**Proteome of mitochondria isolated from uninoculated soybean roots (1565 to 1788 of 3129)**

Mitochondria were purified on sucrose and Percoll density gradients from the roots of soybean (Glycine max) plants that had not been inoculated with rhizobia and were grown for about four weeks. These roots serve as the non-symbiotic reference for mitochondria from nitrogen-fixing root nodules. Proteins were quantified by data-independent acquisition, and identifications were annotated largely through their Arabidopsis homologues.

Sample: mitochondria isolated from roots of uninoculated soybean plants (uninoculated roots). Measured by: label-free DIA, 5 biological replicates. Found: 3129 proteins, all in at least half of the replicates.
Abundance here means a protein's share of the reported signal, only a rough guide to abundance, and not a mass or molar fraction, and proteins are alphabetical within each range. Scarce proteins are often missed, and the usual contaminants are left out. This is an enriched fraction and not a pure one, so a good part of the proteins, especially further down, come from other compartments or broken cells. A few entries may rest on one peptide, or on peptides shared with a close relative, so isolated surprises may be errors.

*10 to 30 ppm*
* ABCB15 ABC transporter B family member 15 [Q9LHD1] from Arabidopsis thaliana	usual location: membrane
* ABCB20 ABC transporter B family member 20 [Q9M3B9] from Arabidopsis thaliana	usual location: membrane
* ABCD1 ABC transporter D family member 1 [Q94FB9] from Arabidopsis thaliana	usual location: peroxisome and glyoxysome membrane
* ACC1 Acetyl-CoA carboxylase 1 [Q38970] from Arabidopsis thaliana	usual location: cytoplasm and cytosol
* AHL14 AT-hook motif nuclear-localized protein 14 [A1L4X7] from Arabidopsis thaliana	usual location: nucleus
* AHL6 AT-hook motif nuclear-localized protein 6 [Q9LVB0] from Arabidopsis thaliana	usual location: nucleus
* AKN Adenylyl-sulfate kinase, chloroplastic [O49204] from Catharanthus roseus	usual location: plastid and chloroplast
* ALIS3 ALA-interacting subunit 3 [Q9SLK2] from Arabidopsis thaliana	usual location: Golgi and prevacuolar compartment membrane
* ALY1 THO complex subunit 4A [Q8L773] from Arabidopsis thaliana	usual location: nucleus and nucleoplasm
* ARF1 ADP-ribosylation factor 1 [O48649] from Salix bakko	usual location: Golgi
* ARF1 ADP-ribosylation factor 1 [Q96361] from Brassica rapa	usual location: Golgi
* ARI8 Probable E3 ubiquitin-protein ligase ARI8 [Q8W468] from Arabidopsis thaliana
* ARPN Basic blue protein [Q8LG89] from Arabidopsis thaliana	usual location: secreted and extracellular space
* At1g02420 Putative pentatricopeptide repeat-containing protein At1g02420 [Q9FZ19] from Arabidopsis thaliana
* At1g26690 Transmembrane emp24 domain-containing protein p24delta9 [Q9LQY3] from Arabidopsis thaliana	usual location: endoplasmic reticulum and Golgi
* At1g30700 Berberine bridge enzyme-like 8 [Q9SA85] from Arabidopsis thaliana	usual location: secreted and cell wall
* At1g31730 AP-4 complex subunit epsilon [Q8L7A9] from Arabidopsis thaliana	usual location: Golgi and membrane
* At1g50920 Nucleolar GTP-binding protein 1 [Q9C6I8] from Arabidopsis thaliana	usual location: nucleus and nucleolus
* At1g56140 Probable LRR receptor-like serine/threonine-protein kinase At1g56140 [C0LGH3] from Arabidopsis thaliana	usual location: membrane
* At1g64760 Glucan endo-1,3-beta-glucosidase 8 [Q6NKW9] from Arabidopsis thaliana	usual location: secreted and cell wall
* At2g15630 Pentatricopeptide repeat-containing protein At2g15630, mitochondrial [Q9ZQF1] from Arabidopsis thaliana	usual location: mitochondrion
* At2g19790 AP-4 complex subunit sigma [O82201] from Arabidopsis thaliana	usual location: Golgi and membrane
* At3g02760 Histidine--tRNA ligase, cytoplasmic [F4IYF8] from Arabidopsis thaliana	usual location: cytoplasm and cytosol
* At3g25430 Poly(A)-specific ribonuclease PARN-like [Q8W4C3] from Arabidopsis thaliana	usual location: nucleus and cytoplasm
* At3g57050 Cystathionine beta-lyase, chloroplastic [P53780] from Arabidopsis thaliana	usual location: plastid and chloroplast
* At4g16563 Probable aspartyl protease At4g16563 [Q940R4] from Arabidopsis thaliana
* At4g17486 DeSI-like protein At4g17486 [Q93VG8] from Arabidopsis thaliana
* At4g27220 Probable disease resistance protein At4g27220 [O81825] from Arabidopsis thaliana
* At5g01610 Uncharacterized protein At5g01610 [Q9M015] from Arabidopsis thaliana
* At5g16450 Putative 4-hydroxy-4-methyl-2-oxoglutarate aldolase 2 [Q9FFE0] from Arabidopsis thaliana
* At5g16730 WEB family protein At5g16730, chloroplastic [Q9LFE4] from Arabidopsis thaliana	usual location: plastid and chloroplast
* At5g26710 Glutamate--tRNA ligase, cytoplasmic [O82462] from Arabidopsis thaliana	usual location: cytoplasm and cytosol
* At5g28040 Probable transcription factor At5g28040 [F4K5T4] from Arabidopsis thaliana
* At5g47540 Putative MO25-like protein At5g47540 [Q9FGK3] from Arabidopsis thaliana
* At5g48480 Uncharacterized protein At5g48480 [Q9LV66] from Arabidopsis thaliana
* At5g49945 Uncharacterized protein At5g49945 [Q94CC0] from Arabidopsis thaliana	usual location: membrane
* AXR4 Protein AUXIN RESPONSE 4 [Q9FZ33] from Arabidopsis thaliana	usual location: endoplasmic reticulum
* BCDH BETA1 2-oxoisovalerate dehydrogenase subunit beta 1, mitochondrial [Q9SAV3] from Arabidopsis thaliana	usual location: mitochondrion
* BGAL17 Beta-galactosidase 17 [Q93Z24] from Arabidopsis thaliana	usual location: secreted and extracellular space
* BIR2 Inactive LRR receptor-like serine/threonine-protein kinase BIR2 [Q9LSI9] from Arabidopsis thaliana	usual location: cell membrane
* BRO1 Vacuolar-sorting protein BRO1 [F4HXZ1] from Arabidopsis thaliana	usual location: cytoplasm and late endosome
* CAB3 Chlorophyll a-b binding protein 3, chloroplastic [P09756] from Glycine max	usual location: plastid and chloroplast
* CASP Protein CASP [Q9LS42] from Arabidopsis thaliana	usual location: Golgi
* CBSDUF1 DUF21 domain-containing protein At4g14240 [Q67XQ0] from Arabidopsis thaliana	usual location: membrane
* CCT3 T-complex protein 1 subunit gamma [Q84WV1] from Arabidopsis thaliana	usual location: cytoplasm
* CCT4 T-complex protein 1 subunit delta [Q9LV21] from Arabidopsis thaliana	usual location: cytoplasm
* CDS1 Phosphatidate cytidylyltransferase 1 [O04940] from Solanum tuberosum	usual location: membrane
* CHMP1B ESCRT-related protein CHMP1B [Q9SSM4] from Arabidopsis thaliana	usual location: cytoplasm and endosome membrane
* CHS1 Chalcone synthase 1 [P51083] from Trifolium subterraneum
* CKL2 Casein kinase 1-like protein 2 [Q9CAI5] from Arabidopsis thaliana	usual location: cytoplasm and nucleus
* CLASP CLIP-associated protein [Q8RWY6] from Arabidopsis thaliana	usual location: cytoplasm and cytoskeleton
* CLPR1 ATP-dependent Clp protease proteolytic subunit-related protein 1, chloroplastic [Q9XJ35] from Arabidopsis thaliana	usual location: plastid and chloroplast
* CML50 Probable calcium-binding protein CML50 [Q9FYE4] from Arabidopsis thaliana
* COAC2 Mitochondrial carrier protein CoAc2 [F4JU70] from Arabidopsis thaliana	usual location: mitochondrion
* COX17-1 Cytochrome c oxidase copper chaperone 1 [Q9LJQ9] from Arabidopsis thaliana	usual location: mitochondrion
* CPK21 Calcium-dependent protein kinase 21 [Q9ZSA2] from Arabidopsis thaliana	usual location: cell membrane
* CPX Oxygen-dependent coproporphyrinogen-III oxidase, chloroplastic [P35055] from Glycine max	usual location: plastid and chloroplast
* CRCK3 Calmodulin-binding receptor-like cytoplasmic kinase 3 [Q9ASQ5] from Arabidopsis thaliana	usual location: cytoplasm
* CRK10 Cysteine-rich receptor-like protein kinase 10 [Q8GYA4] from Arabidopsis thaliana	usual location: membrane
* CRT3 Calreticulin-3 [O04153] from Arabidopsis thaliana	usual location: endoplasmic reticulum
* CRWN1 Protein CROWDED NUCLEI 1 [F4HRT5] from Arabidopsis thaliana	usual location: nucleus and nucleoplasm
* CRWN4 Protein CROWDED NUCLEI 4 [Q9FLH0] from Arabidopsis thaliana	usual location: nucleus and nucleoplasm
* CSN1 COP9 signalosome complex subunit 1 [P45432] from Arabidopsis thaliana	usual location: cytoplasm and nucleus
* CuAOgamma1 Amine oxidase [copper-containing] gamma 1 [Q8H1H9] from Arabidopsis thaliana	usual location: secreted and extracellular space
* CXP;2-2 Serine carboxypeptidase II-2 [P55748] from Hordeum vulgare
* CYP94A1 Cytochrome P450 94A1 [O81117] from Vicia sativa	usual location: endoplasmic reticulum
* CYT1 Mannose-1-phosphate guanylyltransferase 1 [O22287] from Arabidopsis thaliana	usual location: cytoplasm and nucleus
* DHQS 3-dehydroquinate synthase, chloroplastic [U3KRF2] from Actinidia chinensis	usual location: plastid and chloroplast
* DIR1 Dirigent protein 1 [Q9FIG6] from Arabidopsis thaliana	usual location: secreted and extracellular space
* DRB4 Double-stranded RNA-binding protein 4 [Q6YW64] from Oryza sativa
* DRM1 Dormancy-associated protein 1 [O22611] from Pisum sativum
* DRT100 DNA damage-repair/toleration protein DRT100 [Q00874] from Arabidopsis thaliana
* DTX29 Protein DETOXIFICATION 29 [Q38956] from Arabidopsis thaliana	usual location: vacuole
* EMB2752 Uncharacterized protein At4g29660 [Q94K18] from Arabidopsis thaliana	usual location: membrane
* ENO1 Enolase [Q42971] from Oryza sativa	usual location: cytoplasm
* ENT1 Equilibrative nucleotide transporter 1 [Q8VXY7] from Arabidopsis thaliana	usual location: vacuole
* EPSPS 3-phosphoshikimate 1-carboxyvinyltransferase, chloroplastic [P11043] from Petunia hybrida	usual location: plastid and chloroplast
* EXO84B Exocyst complex component EXO84B [Q9LTB0] from Arabidopsis thaliana	usual location: cytoplasm and cytosol
* FER Receptor-like protein kinase FERONIA [Q9SCZ4] from Arabidopsis thaliana	usual location: cell membrane
* FFC Signal recognition particle subunit SRP54, chloroplastic [P37107] from Arabidopsis thaliana	usual location: plastid and chloroplast
* FH6 Formin-like protein 6 [Q6ZCX3] from Oryza sativa
* FLA1 Fasciclin-like arabinogalactan protein 1 [Q9FM65] from Arabidopsis thaliana	usual location: secreted and extracellular space
* FLA10 Fasciclin-like arabinogalactan protein 10 [Q9LZX4] from Arabidopsis thaliana	usual location: cell membrane
* FOLD1 Bifunctional protein FolD 1, mitochondrial [A2RVV7] from Arabidopsis thaliana	usual location: mitochondrion
* FOLT1 Folate transporter 1, chloroplastic [Q7XA87] from Arabidopsis thaliana	usual location: plastid and chloroplast
* GDI2 Guanosine nucleotide diphosphate dissociation inhibitor 2 [O24653] from Arabidopsis thaliana
* GEP Probable glutamyl endopeptidase, chloroplastic [Q8VZF3] from Arabidopsis thaliana	usual location: plastid and chloroplast
* GER2 Putative GDP-L-fucose synthase 2 [Q9LMU0] from Arabidopsis thaliana
* GP1 Vegetative cell wall protein gp1 [Q9FPQ6] from Chlamydomonas reinhardtii
* GSA1 Glutamate-1-semialdehyde 2,1-aminomutase, chloroplastic [P45621] from Glycine max	usual location: plastid and chloroplast
* GSTL3 Glutathione S-transferase L3 [Q9LZ06] from Arabidopsis thaliana	usual location: cytoplasm and cytosol
* GSVIVT00026920001 Probable polygalacturonase [A7PZL3] from Vitis vinifera	usual location: membrane
* HAC1 Protein HIGH ARSENIC CONTENT 1, mitochondrial [Q8RUD6] from Arabidopsis thaliana	usual location: mitochondrion
* HSP70 Heat shock cognate 70 kDa protein [P09189] from Petunia hybrida
* IGPS Indole-3-glycerol phosphate synthase, chloroplastic [P49572] from Arabidopsis thaliana	usual location: plastid and chloroplast
* IMDH2 3-isopropylmalate dehydrogenase 2, chloroplastic [P93832] from Arabidopsis thaliana	usual location: plastid and chloroplast
* ISPF 2-C-methyl-D-erythritol 2,4-cyclodiphosphate synthase, chloroplastic [Q9CAK8] from Arabidopsis thaliana	usual location: plastid and chloroplast
* KEG E3 ubiquitin-protein ligase KEG [Q9FY48] from Arabidopsis thaliana	usual location: Golgi and early endosome
* LCB1 Long chain base biosynthesis protein 1 [Q94IB8] from Arabidopsis thaliana	usual location: endoplasmic reticulum
* lhca3 Chlorophyll a-b binding protein 3, chloroplastic [Q32904] from Pisum sativum	usual location: plastid and chloroplast
* LPXC1 Probable UDP-3-O-acyl-N-acetylglucosamine deacetylase 1, mitochondrial [F4IAT8] from Arabidopsis thaliana	usual location: mitochondrion
* LTPG13 Non-specific lipid transfer protein GPI-anchored 13 [O64864] from Arabidopsis thaliana	usual location: cell membrane
* MAGO2 Protein mago nashi homolog 2 [P49030] from Oryza sativa	usual location: nucleus and cytoplasm
* MAP65-1 65-kDa microtubule-associated protein 1 [Q9FLP0] from Arabidopsis thaliana	usual location: nucleus and cytoplasm
* MBF1A Multiprotein-bridging factor 1a [Q9SJI8] from Arabidopsis thaliana	usual location: nucleus and nucleolus
* MDHG Malate dehydrogenase, glyoxysomal [P46488] from Cucumis sativus	usual location: glyoxysome
* MIK2 MDIS1-interacting receptor like kinase 2 [Q8VZG8] from Arabidopsis thaliana	usual location: cell membrane
* MNS1 Mannosyl-oligosaccharide 1,2-alpha-mannosidase MNS1 [Q9C512] from Arabidopsis thaliana	usual location: Golgi
* MNS3 Mannosyl-oligosaccharide 1,2-alpha-mannosidase MNS3 [Q93Y37] from Arabidopsis thaliana	usual location: Golgi
* MOR1 Protein MOR1 [Q94FN2] from Arabidopsis thaliana	usual location: cytoplasm and cytoskeleton
* MPK9 Mitogen-activated protein kinase 9 [Q9LV37] from Arabidopsis thaliana
* MTERF15 Transcription termination factor MTERF15, mitochondrial [Q9C6A1] from Arabidopsis thaliana	usual location: mitochondrion
* MTP1 Metal tolerance protein 1 [Q9ZT63] from Arabidopsis thaliana	usual location: vacuole
* NAT6 Nucleobase-ascorbate transporter 6 [Q27GI3] from Arabidopsis thaliana	usual location: membrane
* NDR1 Protein NDR1 [O48915] from Arabidopsis thaliana	usual location: cell membrane
* NLP3 Omega-amidase, chloroplastic [Q8RUF8] from Arabidopsis thaliana	usual location: plastid and chloroplast
* NUDT20 Nudix hydrolase 20, chloroplastic [Q8VXZ0] from Arabidopsis thaliana	usual location: plastid and chloroplast
* NUP214 Nuclear pore complex protein NUP214 [F4I1T7] from Arabidopsis thaliana	usual location: nucleus and nuclear pore complex
* O24325 Vacuolar-processing enzyme from Phaseolus vulgaris
* OMR1 Threonine dehydratase biosynthetic, chloroplastic [Q9ZSS6] from Arabidopsis thaliana	usual location: plastid and chloroplast
* OOP Organellar oligopeptidase A, chloroplastic/mitochondrial [Q94AM1] from Arabidopsis thaliana	usual location: mitochondrion and plastid
* Os01g0184500 DEAD-box ATP-dependent RNA helicase 39 [Q5VRY0] from Oryza sativa
* Os11g0516000 Long chain base biosynthesis protein 2a [Q2R3K3] from Oryza sativa	usual location: endoplasmic reticulum
* Os12g0104800 Clathrin heavy chain 2 [Q2QYW2] from Oryza sativa	usual location: cytoplasmic vesicle membrane and membrane
* P22988 L-lactate dehydrogenase A from Hordeum vulgare
* P26563 Aspartate aminotransferase P2, mitochondrial from Lupinus angustifolius	usual location: mitochondrion
* P28998 NADP-specific glutamate dehydrogenase from Chlorella sorokiniana	usual location: plastid and chloroplast
* PAA1 Copper-transporting ATPase PAA1, chloroplastic [Q9SZC9] from Arabidopsis thaliana	usual location: plastid and chloroplast
* PAB1 Proteasome subunit alpha type-2-A [O23708] from Arabidopsis thaliana	usual location: cytoplasm and nucleus
* PAC1 Proteasome subunit alpha type-4 [P52427] from Spinacia oleracea	usual location: cytoplasm and nucleus
* PAF2 Proteasome subunit alpha type-1-B [O23712] from Arabidopsis thaliana	usual location: cytoplasm and nucleus
* PAM16L2 Mitochondrial import inner membrane translocase subunit PAM16 like 2 [Q93VV9] from Arabidopsis thaliana	usual location: mitochondrion and cytoplasm
* PAP Plastid-lipid-associated protein, chloroplastic [Q9ZWQ8] from Citrus unshiu	usual location: plastid and chloroplast
* PAP26 Bifunctional purple acid phosphatase 26 [Q949Y3] from Arabidopsis thaliana	usual location: vacuole
* PDAT1 Phospholipid:diacylglycerol acyltransferase 1 [Q9FNA9] from Arabidopsis thaliana	usual location: membrane
* PDF1B Peptide deformylase 1B, chloroplastic [Q9FV54] from Solanum lycopersicum	usual location: plastid and chloroplast
* PDH-E1 ALPHA Pyruvate dehydrogenase E1 component subunit alpha-3, chloroplastic [O24457] from Arabidopsis thaliana	usual location: plastid and chloroplast
* PDR3 Pleiotropic drug resistance protein 3 [Q5W274] from Nicotiana tabacum	usual location: membrane
* PER42 Peroxidase 42 [Q9SB81] from Arabidopsis thaliana	usual location: secreted
* PER51 Peroxidase 51 [Q9SZE7] from Arabidopsis thaliana	usual location: secreted
* PHN1 Protein argonaute PNH1 [Q69VD5] from Oryza sativa	usual location: cytoplasm
* PIP2-1 Aquaporin PIP2-1 [Q84RL7] from Zea mays	usual location: cell membrane
* PIP5K9 Phosphatidylinositol 4-phosphate 5-kinase 9 [Q8L850] from Arabidopsis thaliana	usual location: membrane and nucleus
* PIRL4 Plant intracellular Ras-group-related LRR protein 4 [Q9SVW8] from Arabidopsis thaliana
* PK1 Putative receptor protein kinase ZmPK1 [P17801] from Zea mays	usual location: membrane
* PLMT Phosphatidyl-N-methylethanolamine N-methyltransferase [Q9SAH5] from Arabidopsis thaliana	usual location: endoplasmic reticulum
* POX2 Protoporphyrinogen oxidase 2 [Q94IG7] from Spinacia oleracea	usual location: plastid and chloroplast
* PPA4 Soluble inorganic pyrophosphatase 4 [Q9LFF9] from Arabidopsis thaliana	usual location: cytoplasm
* PR4 Wound-induced basic protein [Q09020] from Phaseolus vulgaris
* PRA1A1 PRA1 family protein A1 [Q9LZM7] from Arabidopsis thaliana	usual location: endoplasmic reticulum
* PRP40A Pre-mRNA-processing protein 40A [B6EUA9] from Arabidopsis thaliana	usual location: nucleus
* PSBO Oxygen-evolving enhancer protein 1, chloroplastic [P14226] from Pisum sativum	usual location: plastid and chloroplast
* PSBQ2 Oxygen-evolving enhancer protein 3-2, chloroplastic [Q41932] from Arabidopsis thaliana	usual location: plastid and chloroplast
* PSP Phosphoserine phosphatase, chloroplastic [O82796] from Arabidopsis thaliana	usual location: plastid and chloroplast
* PTI1 Pto-interacting protein 1 [Q41328] from Solanum lycopersicum
* PXN Peroxisomal nicotinamide adenine dinucleotide carrier [O04200] from Arabidopsis thaliana	usual location: glyoxysome membrane
* Q8W4Y5 ASC1-like protein from Solanum lycopersicum	usual location: endoplasmic reticulum
* Q9SEC2 Peptide methionine sulfoxide reductase from Lactuca sativa
* RAN1 Copper-transporting ATPase RAN1 [Q9S7J8] from Arabidopsis thaliana	usual location: membrane
* RBL12 RHOMBOID-like protein 12, mitochondrial [Q9FZ81] from Arabidopsis thaliana	usual location: mitochondrion
* RBL2 RHOMBOID-like protein 2 [Q9CAN1] from Arabidopsis thaliana	usual location: Golgi
* RBOHC Respiratory burst oxidase homolog protein C [Q2HXL0] from Solanum tuberosum	usual location: membrane
* RE Protein RETICULATA, chloroplastic [B9DFK5] from Arabidopsis thaliana	usual location: plastid and chloroplast
* RH31 DEAD-box ATP-dependent RNA helicase 31 [Q9FFQ1] from Arabidopsis thaliana
* RH38 DEAD-box ATP-dependent RNA helicase 38 [Q93ZG7] from Arabidopsis thaliana	usual location: cytoplasm and nucleus
* RH56 DEAD-box ATP-dependent RNA helicase 56 [Q9LFN6] from Arabidopsis thaliana	usual location: nucleus
* RIDA Reactive Intermediate Deaminase A, chloroplastic [Q94JQ4] from Arabidopsis thaliana	usual location: plastid and chloroplast
* RPL17A Large ribosomal subunit protein uL22z [Q93VI3] from Arabidopsis thaliana
* rpl4 Large ribosomal subunit protein uL4c [Q1XDH5] from Pyropia yezoensis	usual location: plastid and chloroplast
* RPN11 26S proteasome non-ATPase regulatory subunit 14 homolog [Q9LT08] from Arabidopsis thaliana
* RPN2A 26S proteasome non-ATPase regulatory subunit 1 homolog A [O48844] from Arabidopsis thaliana
* RPN7 26S proteasome non-ATPase regulatory subunit 6 homolog [Q93Y35] from Arabidopsis thaliana
* RPP2A Large ribosomal subunit protein P2A [P46252] from Zea mays
* RPS12 Small ribosomal subunit protein eS12 [Q9XHS0] from Hordeum vulgare
* RPT1 26S proteasome regulatory subunit 7 [Q41365] from Spinacia oleracea	usual location: cytoplasm and nucleus
* RTM2 Inactive protein RESTRICTED TEV MOVEMENT 2 [D5K211] from Arabidopsis thaliana	usual location: cell membrane
* RTNLB11 Reticulon-like protein B11 [Q9LT71] from Arabidopsis thaliana	usual location: endoplasmic reticulum
* SAHH Adenosylhomocysteinase [Q9SP37] from Lupinus luteus
* SAP130A Spliceosome-associated protein 130 A [P0DKL4] from Arabidopsis thaliana	usual location: nucleus
* SAPK3 Serine/threonine-protein kinase SAPK3 [P0C5D6] from Oryza sativa	usual location: cytoplasm and nucleus
* SCPL40 Serine carboxypeptidase-like 40 [Q0WRX3] from Arabidopsis thaliana	usual location: secreted
* SCPL49 Serine carboxypeptidase-like 49 [P32826] from Arabidopsis thaliana	usual location: secreted
* SCPL51 Serine carboxypeptidase-like 51 [Q67Y83] from Arabidopsis thaliana	usual location: secreted
* SDF2 Stromal cell-derived factor 2-like protein [Q93ZE8] from Arabidopsis thaliana	usual location: endoplasmic reticulum
* SEC10b Exocyst complex component SEC10b [X5JB51] from Arabidopsis thaliana	usual location: cytoplasm and cytosol
* SEC15B Exocyst complex component SEC15B [F4JHH5] from Arabidopsis thaliana	usual location: cytoplasm and cytosol
* SEC8 Exocyst complex component SEC8 [Q93YU5] from Arabidopsis thaliana	usual location: cytoplasm and cytosol
* SG1 protein SLOW GREEN 1, chloroplastic [Q9LS48] from Arabidopsis thaliana	usual location: plastid and chloroplast
* SH3P2 SH3 domain-containing protein 2 [Q8VWF1] from Arabidopsis thaliana	usual location: cytoplasm and cytoplasmic vesicle
* SMD1B Small nuclear ribonucleoprotein SmD1b [Q9SY09] from Arabidopsis thaliana	usual location: nucleus and nucleolus
* SR34A Serine/arginine-rich splicing factor SR34A [A2RVS6] from Arabidopsis thaliana	usual location: nucleus and nucleoplasm
* SR45A Serine/arginine-rich splicing factor SR45a [Q84TH4] from Arabidopsis thaliana	usual location: nucleus
* SRC2 Protein SRC2 [O04133] from Glycine max	usual location: endoplasmic reticulum and protein storage vacuole membrane
* SRK2I Serine/threonine-protein kinase SRK2I [Q39193] from Arabidopsis thaliana
* SS3 Soluble starch synthase 3, chloroplastic/amyloplastic [Q43846] from Solanum tuberosum	usual location: plastid and chloroplast
* STIC2 Nucleoid-associated protein At2g24020, chloroplastic [O82230] from Arabidopsis thaliana	usual location: plastid and chloroplast
* STL2 Probable glycosyltransferase STELLO2 [Q9SCN0] from Arabidopsis thaliana	usual location: Golgi
* STL2P SEC12-like protein 2 [Q39221] from Arabidopsis thaliana	usual location: endoplasmic reticulum and Golgi
* SUC1 Sucrose transport protein SUC1 [Q39232] from Arabidopsis thaliana	usual location: membrane
* SUN1 SUN domain-containing protein 1 [Q9FF75] from Arabidopsis thaliana	usual location: nucleus and cytoplasm
* SYNC2 Asparagine--tRNA ligase, cytoplasmic 2 [Q9SW95] from Arabidopsis thaliana	usual location: cytoplasm and cytosol
* TEF-C Elongation factor 1-alpha C [P50256] from Porphyra purpurea	usual location: cytoplasm
* TFIIB1 Transcription initiation factor IIB [P48513] from Glycine max	usual location: nucleus
* TIC32 Short-chain dehydrogenase TIC 32, chloroplastic [Q6RVV4] from Pisum sativum	usual location: plastid and chloroplast
* TMN11 Transmembrane 9 superfamily member 11 [Q9FYQ8] from Arabidopsis thaliana	usual location: endosome membrane and Golgi
* TSA1 Tryptophan synthase alpha chain, chloroplastic [Q42529] from Arabidopsis thaliana	usual location: plastid and chloroplast
* TSJT1 Stem-specific protein TSJT1 [P24805] from Nicotiana tabacum
* TUBB2 Tubulin beta-2 chain [P12460] from Glycine max	usual location: cytoplasm and cytoskeleton
* U1A U1 small nuclear ribonucleoprotein A [Q39244] from Arabidopsis thaliana	usual location: nucleus and nucleolus
* UAM1 UDP-arabinopyranose mutase 1 [Q8H8T0] from Oryza sativa	usual location: Golgi
* UKL3 Uridine kinase-like protein 3 [Q8VYB2] from Arabidopsis thaliana
* UPTG1 Probable UDP-arabinopyranose mutase 1 [Q9SC19] from Solanum tuberosum	usual location: secreted and cell wall
* URT1 UTP:RNA uridylyltransferase 1 [O64642] from Arabidopsis thaliana	usual location: cytoplasm and p-body
* UXS6 UDP-glucuronic acid decarboxylase 6 [Q9ZV36] from Arabidopsis thaliana	usual location: cytoplasm
* V2 Guanylate kinase 2, chloroplastic/mitochondrial [Q10M74] from Oryza sativa	usual location: plastid and chloroplast
* VCL1 Protein VACUOLELESS1 [Q93VQ0] from Arabidopsis thaliana	usual location: vacuole and prevacuolar compartment membrane
* VSR6 Vacuolar-sorting receptor 6 [Q9FYH7] from Arabidopsis thaliana	usual location: membrane and Golgi
* VTI12 Vesicle transport v-SNARE 12 [Q9SEL5] from Arabidopsis thaliana	usual location: Golgi and prevacuolar compartment membrane
* WHY2 Single-stranded DNA-binding protein WHY2, mitochondrial [D9J034] from Solanum tuberosum	usual location: mitochondrion
* WLIM1 LIM domain-containing protein WLIM1 [Q94JX5] from Arabidopsis thaliana	usual location: cytoplasm and cytoskeleton
* XCP2 Cysteine protease XCP2 [Q9LM66] from Arabidopsis thaliana	usual location: vacuole and cell membrane
* XPO1 Protein EXPORTIN 1A [Q9SMV6] from Arabidopsis thaliana	usual location: nucleus and nuclear pore complex
* XTH23 Probable xyloglucan endotransglucosylase/hydrolase protein 23 [Q38910] from Arabidopsis thaliana	usual location: secreted and cell wall
* XYLA Xylose isomerase [Q9FKK7] from Arabidopsis thaliana